== CCAAT enhancer binding protein zeta (CEBPZ) in Chlorocebus sabaeus ==

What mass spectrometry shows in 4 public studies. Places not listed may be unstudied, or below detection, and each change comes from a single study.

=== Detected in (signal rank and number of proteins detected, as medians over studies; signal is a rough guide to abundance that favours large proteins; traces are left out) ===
COS-7 cells: no. 2100 of 7900 (1 study)
Vero E6 cells: no. 2400 of 5100 (2 studies, 1900 to 2900)
Vero E6 cells (Chlorocebus sabaeus with Severe acute respiratory syndrome coronavirus 2): no. 2400 of 4400 (3 studies, 1000 to 2800)